Title: Protein abundance in human MDA-MB-231 breast cancer cells after 30 min of DMSO (1 to 226 of 9297)

MDA-MB-231 is a human triple-negative breast cancer cell line with mesenchymal, invasive features. These cells received the DMSO vehicle for 30 minutes as the control in a study of the USP9X inhibitor WEHI-092. Their whole-cell proteome was measured by label-free data-independent mass spectrometry.

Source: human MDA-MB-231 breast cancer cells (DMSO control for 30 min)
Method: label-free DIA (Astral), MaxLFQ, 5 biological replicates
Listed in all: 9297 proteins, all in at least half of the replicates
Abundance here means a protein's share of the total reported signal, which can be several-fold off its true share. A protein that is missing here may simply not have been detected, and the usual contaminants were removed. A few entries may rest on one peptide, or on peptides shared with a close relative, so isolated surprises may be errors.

1. ACTB Actin, cytoplasmic 1 [28000 ppm]
2. H2BC18/H2BC9/H2BC12/… Histone H2B type 2-F [21000 ppm]
3. TUBB6 Tubulin beta-6 chain [10000 ppm]
4. VIM Vimentin [8900 ppm]
5. GAPDH Glyceraldehyde-3-phosphate dehydrogenase [8600 ppm]
6. TXN Thioredoxin [8300 ppm]
7. ENO1 Alpha-enolase [7800 ppm]
8. HSP90AA1 Heat shock protein HSP 90-alpha [7700 ppm]
9. PKM Pyruvate kinase PKM [7600 ppm]
10. PPIA Peptidyl-prolyl cis-trans isomerase A [7500 ppm]
11. TUBB3 Tubulin beta-3 chain [6800 ppm]
12. CFL1 Cofilin-1 [5700 ppm]
13. TUBB4B Tubulin beta-4B chain [5700 ppm]
14. H2BC1 Histone H2B type 1-A [5700 ppm]
15. YWHAE 14-3-3 protein epsilon [5500 ppm]
16. TUBB Tubulin beta chain [5200 ppm]
17. TUBA1C Tubulin alpha-1C chain [5000 ppm]
18. PFN1 Profilin-1 [4800 ppm]
19. ANXA2 Annexin A2 [4800 ppm]
20. H4C1 Histone H4 [4600 ppm]
21. TUBA4A Tubulin alpha-4A chain [4500 ppm]
22. ACTN4 Alpha-actinin-4 [4400 ppm]
23. HSP90AB1 Heat shock protein HSP 90-beta [4100 ppm]
24. LDHA L-lactate dehydrogenase A chain [4000 ppm]
25. H1-2 Histone H1.2 [3900 ppm]
26. MYL6 Myosin light polypeptide 6 [3900 ppm]
27. S100A6 Protein S100-A6 [3800 ppm]
28. YWHAZ 14-3-3 protein zeta/delta [3700 ppm]
29. MIF Macrophage migration inhibitory factor [3700 ppm]
30. HSPA8 Heat shock cognate 71 kDa protein [3700 ppm]
31. S100A4 Protein S100-A4 [3600 ppm]
32. HSPA5 Endoplasmic reticulum chaperone BiP [3500 ppm]
33. LGALS1 Galectin-1 [3300 ppm]
34. ALDOA Fructose-bisphosphate aldolase A [3300 ppm]
35. HSP90B1 Endoplasmin [3300 ppm]
36. PGK1 Phosphoglycerate kinase 1 [3200 ppm]
37. S100A10 Protein S100-A10 [3100 ppm]
38. NPM1 Nucleophosmin [3100 ppm]
39. ANXA1 Annexin A1 [3100 ppm]
40. H2BC26 Histone H2B type 3-B [2900 ppm]
41. H2AC11/H2AC7/H2AC12/… Histone H2A type 1 [2900 ppm]
42. ANXA5 Annexin A5 [2800 ppm]
43. PRDX1 Peroxiredoxin-1 [2800 ppm]
44. S100A11 Protein S100-A11 [2800 ppm]
45. CALR Calreticulin [2800 ppm]
46. TPI1 Triosephosphate isomerase [2600 ppm]
47. RPLP2 Large ribosomal subunit protein P2 [2600 ppm]
48. RPLP1 Large ribosomal subunit protein P1 [2600 ppm]
49. AHNAK Neuroblast differentiation-associated protein AHNAK [2500 ppm]
50. BANF1 Barrier-to-autointegration factor [2500 ppm]
51. SET Protein SET [2500 ppm]
52. PDIA3 Protein disulfide-isomerase A3 [2500 ppm]
53. HNRNPA2B1 Heterogeneous nuclear ribonucleoproteins A2/B1 [2400 ppm]
54. MYH9 Myosin-9 [2400 ppm]
55. HSPB1 Heat shock protein beta-1 [2300 ppm]
56. MDH2 Malate dehydrogenase, mitochondrial [2300 ppm]
57. CANX Calnexin [2300 ppm]
58. EEF1B2 Elongation factor 1-beta [2300 ppm]
59. KRT8 Keratin, type II cytoskeletal 8 [2300 ppm]
60. KRT19 Keratin, type I cytoskeletal 19 [2300 ppm]
61. H2AX Histone H2AX [2300 ppm]
62. NME2 Nucleoside diphosphate kinase B [2200 ppm]
63. LMNA Prelamin-A/C [2100 ppm]
64. MYL12A Myosin regulatory light chain 12A [2100 ppm]
65. KRT18 Keratin, type I cytoskeletal 18 [2100 ppm]
66. ENO3 Beta-enolase [2100 ppm, seen in 3 of 5]
67. MYL6B Myosin light chain 6B [2100 ppm]
68. HSP90AB2P Putative heat shock protein HSP 90-beta 2 [2000 ppm]
69. TPM4 Tropomyosin alpha-4 chain [2000 ppm]
70. NME1 Nucleoside diphosphate kinase A [2000 ppm]
71. HNRNPA1 Heterogeneous nuclear ribonucleoprotein A1 [2000 ppm]
72. EIF5A Eukaryotic translation initiation factor 5A-1 [1900 ppm]
73. RPS27A Ubiquitin-ribosomal protein eS31 fusion protein [1900 ppm]
74. PGAM1 Phosphoglycerate mutase 1 [1900 ppm]
75. TAGLN2 Transgelin-2 [1800 ppm]
76. CALM1/CALM2/CALM3 Calmodulin-1 [1700 ppm]
77. PTGES3 Prostaglandin E synthase 3 [1700 ppm]
78. FKBP1A Peptidyl-prolyl cis-trans isomerase FKBP1A [1700 ppm]
79. HLA-C HLA class I histocompatibility antigen, C alpha chain [1700 ppm]
80. EEF1D Elongation factor 1-delta [1700 ppm]
81. EEF2 Elongation factor 2 [1700 ppm]
82. NAP1L1 Nucleosome assembly protein 1-like 1 [1600 ppm]
83. CLIC1 Chloride intracellular channel protein 1 [1600 ppm]
84. SOD1 Superoxide dismutase [Cu-Zn] [1600 ppm]
85. EIF4A1 Eukaryotic initiation factor 4A-I [1600 ppm]
86. TUBA8 Tubulin alpha-8 chain [1600 ppm]
87. HNRNPK Heterogeneous nuclear ribonucleoprotein K [1600 ppm]
88. PPIB Peptidyl-prolyl cis-trans isomerase B [1500 ppm]
89. TGM2 Protein-glutamine gamma-glutamyltransferase 2 [1500 ppm]
90. LDHB L-lactate dehydrogenase B chain [1500 ppm]
91. RPS13 Small ribosomal subunit protein uS15 [1500 ppm]
92. ACTN1 Alpha-actinin-1 [1500 ppm]
93. SH3BGRL3 SH3 domain-binding glutamic acid-rich-like protein 3 [1500 ppm]
94. P4HB Protein disulfide-isomerase [1500 ppm]
95. SLC25A6 ADP/ATP translocase 3 [1500 ppm]
96. GSTP1 Glutathione S-transferase P [1500 ppm]
97. RPS3A Small ribosomal subunit protein eS1 [1500 ppm]
98. SUMO3 Small ubiquitin-related modifier 3 [1400 ppm]
99. ANXA6 Annexin A6 [1400 ppm]
100. PTBP1 Polypyrimidine tract-binding protein 1 [1400 ppm]
101. HINT1 Adenosine 5'-monophosphoramidase HINT1 [1400 ppm]
102. ATP5F1B ATP synthase F(1) complex subunit beta, mitochondrial [1400 ppm]
103. PRDX6 Peroxiredoxin-6 [1400 ppm]
104. RPS20 Small ribosomal subunit protein uS10 [1400 ppm]
105. SERPINH1 Serpin H1 [1400 ppm]
106. B2M Beta-2-microglobulin [1300 ppm]
107. HSPD1 60 kDa heat shock protein, mitochondrial [1300 ppm]
108. RAN GTP-binding nuclear protein Ran [1300 ppm]
109. YWHAQ 14-3-3 protein theta [1300 ppm]
110. PLP2 Proteolipid protein 2 [1300 ppm]
111. RPL7 Large ribosomal subunit protein uL30 [1300 ppm]
112. TKT Transketolase [1300 ppm]
113. PARK7 Parkinson disease protein 7 [1300 ppm]
114. TPT1 Translationally-controlled tumor protein [1300 ppm]
115. RPL5 Large ribosomal subunit protein uL18 [1300 ppm]
116. HNRNPU Heterogeneous nuclear ribonucleoprotein U [1300 ppm]
117. FLNA Filamin-A [1300 ppm]
118. MSN Moesin [1300 ppm]
119. YWHAB 14-3-3 protein beta/alpha [1200 ppm]
120. HMGB1 High mobility group protein B1 [1200 ppm]
121. EEF1G Elongation factor 1-gamma [1200 ppm]
122. VCP Transitional endoplasmic reticulum ATPase [1200 ppm]
123. DBI Acyl-CoA-binding protein [1200 ppm]
124. PDIA6 Protein disulfide-isomerase A6 [1200 ppm]
125. FLNB Filamin-B [1200 ppm]
126. SFN 14-3-3 protein sigma [1200 ppm]
127. EZR Ezrin [1200 ppm]
128. NCL Nucleolin [1200 ppm]
129. C1QBP Complement component 1 Q subcomponent-binding protein, mitochondrial [1200 ppm]
130. CAPG Macrophage-capping protein [1200 ppm]
131. RPS12 Small ribosomal subunit protein eS12 [1200 ppm]
132. KRT7 Keratin, type II cytoskeletal 7 [1200 ppm]
133. HNRNPH1 Heterogeneous nuclear ribonucleoprotein H [1100 ppm]
134. HNRNPD Heterogeneous nuclear ribonucleoprotein D0 [1100 ppm]
135. LASP1 LIM and SH3 domain protein 1 [1100 ppm]
136. NAMPT Nicotinamide phosphoribosyltransferase [1100 ppm]
137. CLTC Clathrin heavy chain 1 [1100 ppm]
138. PEBP1 Phosphatidylethanolamine-binding protein 1 [1100 ppm]
139. RPL15 Large ribosomal subunit protein eL15 [1100 ppm]
140. G6PD Glucose-6-phosphate 1-dehydrogenase [1100 ppm]
141. PSMA5 Proteasome subunit alpha type-5 [1100 ppm]
142. RPSA Small ribosomal subunit protein uS2 [1000 ppm]
143. RPL27A Large ribosomal subunit protein uL15 [1000 ppm]
144. IQGAP1 Ras GTPase-activating-like protein IQGAP1 [1000 ppm]
145. LGALS3 Galectin-3 [1000 ppm]
146. FASN Fatty acid synthase [1000 ppm]
147. RPS19 Small ribosomal subunit protein eS19 [1000 ppm]
148. MACROH2A1 Core histone macro-H2A.1 [1000 ppm]
149. CAV1 Caveolin-1 [1000 ppm]
150. HNRNPDL Heterogeneous nuclear ribonucleoprotein D-like [990 ppm]
151. MYL9 Myosin regulatory light polypeptide 9 [980 ppm]
152. TALDO1 Transaldolase [960 ppm]
153. VCL Vinculin [950 ppm]
154. GANAB Neutral alpha-glucosidase AB [940 ppm]
155. RPS28 Small ribosomal subunit protein eS28 [930 ppm]
156. CSTB Cystatin-B [920 ppm]
157. RPS8 Small ribosomal subunit protein eS8 [920 ppm]
158. PPP2R1A Serine/threonine-protein phosphatase 2A 65 kDa regulatory subunit A alpha isoform [910 ppm]
159. RPL10A Large ribosomal subunit protein uL1 [900 ppm]
160. CALU Calumenin [900 ppm]
161. SRSF3 Serine/arginine-rich splicing factor 3 [890 ppm]
162. CD44 CD44 antigen [890 ppm]
163. KPNB1 Importin subunit beta-1 [890 ppm]
164. GLO1 Lactoylglutathione lyase [890 ppm]
165. RPL23A Large ribosomal subunit protein uL23 [880 ppm]
166. RPS18 Small ribosomal subunit protein uS13 [880 ppm]
167. GDI2 Rab GDP dissociation inhibitor beta [870 ppm]
168. RPS5 Small ribosomal subunit protein uS7 [870 ppm]
169. PABPC4 Polyadenylate-binding protein 4 [860 ppm]
170. PSME1 Proteasome activator complex subunit 1 [850 ppm]
171. PRDX3 Thioredoxin-dependent peroxide reductase, mitochondrial [850 ppm]
172. CNN3 Calponin-3 [850 ppm]
173. STMN1 Stathmin [850 ppm]
174. RPL14 Large ribosomal subunit protein eL14 [850 ppm]
175. TXNDC5 Thioredoxin domain-containing protein 5 [850 ppm]
176. MT2A Metallothionein-2 [840 ppm]
177. FUS RNA-binding protein FUS [840 ppm]
178. XRCC6 X-ray repair cross-complementing protein 6 [840 ppm]
179. STMN2 Stathmin-2 [820 ppm]
180. HSPA9 Stress-70 protein, mitochondrial [820 ppm]
181. RPL26 Large ribosomal subunit protein uL24 [820 ppm]
182. PLEC Plectin [820 ppm]
183. RPL6 Large ribosomal subunit protein eL6 [810 ppm]
184. NAP1L4 Nucleosome assembly protein 1-like 4 [810 ppm]
185. SRSF7 Serine/arginine-rich splicing factor 7 [810 ppm]
186. HMGB2 High mobility group protein B2 [800 ppm]
187. RPL8 Large ribosomal subunit protein uL2 [800 ppm]
188. HNRNPC Heterogeneous nuclear ribonucleoproteins C1/C2 [790 ppm]
189. RPS7 Small ribosomal subunit protein eS7 [780 ppm]
190. RBM3 RNA-binding protein 3 [780 ppm]
191. ITGB1 Integrin beta-1 [780 ppm]
192. RPS25 Small ribosomal subunit protein eS25 [780 ppm]
193. RPL17 Large ribosomal subunit protein uL22 [770 ppm]
194. RPL19 Large ribosomal subunit protein eL19 [770 ppm]
195. ATP5F1A ATP synthase F(1) complex subunit alpha, mitochondrial [770 ppm]
196. ANP32B Acidic leucine-rich nuclear phosphoprotein 32 family member B [770 ppm]
197. PRDX5 Peroxiredoxin-5, mitochondrial [760 ppm]
198. VDAC1 Non-selective voltage-gated ion channel VDAC1 [760 ppm]
199. HSPA1L Heat shock 70 kDa protein 1-like [760 ppm]
200. HSPA1A/HSPA1B Heat shock 70 kDa protein 1A [760 ppm]
201. CAPNS1 Calpain small subunit 1 [760 ppm]
202. SPTAN1 Spectrin alpha chain, non-erythrocytic 1 [760 ppm]
203. ATOX1 Copper transport protein ATOX1 [760 ppm]
204. LRRC59 Leucine-rich repeat-containing protein 59 [750 ppm]
205. RPS27 Small ribosomal subunit protein eS27 [750 ppm]
206. GPI Glucose-6-phosphate isomerase [740 ppm]
207. RPS17 Small ribosomal subunit protein eS17 [740 ppm]
208. RCN1 Reticulocalbin-1 [740 ppm]
209. TLN1 Talin-1 [730 ppm]
210. PPA1 Inorganic pyrophosphatase [730 ppm]
211. RPL7A Large ribosomal subunit protein eL8 [730 ppm]
212. ANP32A Acidic leucine-rich nuclear phosphoprotein 32 family member A [730 ppm]
213. DSTN Destrin [720 ppm]
214. RPS4X Small ribosomal subunit protein eS4, X isoform [720 ppm]
215. SERBP1 SERPINE1 mRNA-binding protein 1 [720 ppm]
216. TARS1 Threonine--tRNA ligase 1, cytoplasmic [720 ppm]
217. RPL13 Large ribosomal subunit protein eL13 [710 ppm]
218. HSPA6 Heat shock 70 kDa protein 6 [710 ppm]
219. YBX1 Y-box-binding protein 1 [710 ppm]
220. RHOC Rho-related GTP-binding protein RhoC [710 ppm]
221. NIBAN2 Protein Niban 2 [710 ppm]
222. HSPE1 10 kDa heat shock protein, mitochondrial [710 ppm]
223. KHDRBS1 KH domain-containing, RNA-binding, signal transduction-associated protein 1 [710 ppm]
224. HLA-A HLA class I histocompatibility antigen, A alpha chain [710 ppm]
225. PAFAH1B2 Platelet-activating factor acetylhydrolase IB subunit alpha2 [710 ppm]
226. STIP1 Stress-induced-phosphoprotein 1 [710 ppm]

Vimentin, S100A4, S100A6, galectin-1 and annexins A1 and A2 are among the most abundant proteins, matching the mesenchymal character of this line. Actin, tubulins, histones and glycolytic enzymes fill most of the remaining top positions.